== P3h1, Prolyl 3-hydroxylase 1 in Rattus norvegicus ==

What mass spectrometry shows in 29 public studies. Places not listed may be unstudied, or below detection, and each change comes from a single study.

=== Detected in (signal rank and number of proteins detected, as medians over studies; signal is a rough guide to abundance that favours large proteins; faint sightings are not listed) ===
• R28 cells	rank 350 of 4200 (1 study)
• cardiac fibroblasts	rank 330 of 2800 (1 study)
• bone marrow mesenchymal stromal cells	rank 730 of 7300 (1 study)
• cardiomyocyte-neuron co-culture	rank 440 of 2500 (1 study)
• RCS cells	rank 730 of 3400 (1 study)
• cardiomyocytes	rank 770 of 3500 (4 studies, 480 to 980)
• atrial cardiomyocytes	rank 950 of 4400 (1 study)
• astrocytes	rank 910 of 3700 (1 study)
• Sertoli cells	rank 1100 of 4400 (1 study)
• periodontal ligament	rank 420 of 600 (1 study)
• ovary	rank 840 of 2400 (1 study)
• skin	rank 540 of 780 (1 study)
• C6 cells	rank 750 of 1300 (1 study)
• primitive heart tube	rank 2600 of 7100 (1 study)
• brain	rank 1900 of 2800 (1 study)
• heart primordium	rank 3100 of 7200 (1 study)
• spermatids	rank 2500 of 4200 (1 study)
• glomerulus	rank 3100 of 6200 (1 study)
• liver	rank 2800 of 4600 (3 studies, 1500 to 4400)
• kidney tubules	rank 3200 of 5900 (1 study)
• spermatocytes	rank 2800 of 4300 (1 study)
• kidney	rank 3900 of 7300 (3 studies, 1600 to 4700)
• heart	rank 3700 of 6700 (1 study)
• neurointermediate lobe of pituitary	rank 4300 of 7000 (1 study)
• INS-1E cells	rank 5700 of 10000 (1 study)

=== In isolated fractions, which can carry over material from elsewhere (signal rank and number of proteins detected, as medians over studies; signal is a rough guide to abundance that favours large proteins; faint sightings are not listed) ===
• cardiomyocytes, membranes and myofilaments	rank 110 of 1500 (1 study)
• L6 myoblasts, membranes	rank 1600 of 6200 (1 study)
• INS-1E cells, nucleus	rank 2200 of 9300 (1 study)

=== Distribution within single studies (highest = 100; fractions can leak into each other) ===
• fractions of INS-1E cells: nucleus 100, membranes 24, whole 16

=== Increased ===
• neonatal rat ventricular myocytes in culture; Tbx18 transduction vs GFP transduction: 1.6x (n=5)

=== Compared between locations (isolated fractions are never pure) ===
• Rattus norvegicus; cardiac fibroblasts vs cardiomyocytes: 2.6x higher (n=3)
• femoral bone tissue of rats; defect callus with scaffold vs contralateral bone, non-diabetic rats, 21 days: 1.4x higher (n=4)
• femoral bone tissue of rats; defect callus with scaffold vs contralateral bone, diabetic rats, 21 days: 1.3x higher (n=4)
• Rattus norvegicus INS-1E cells; nucleus vs total lysate: 5.8x higher (n=3)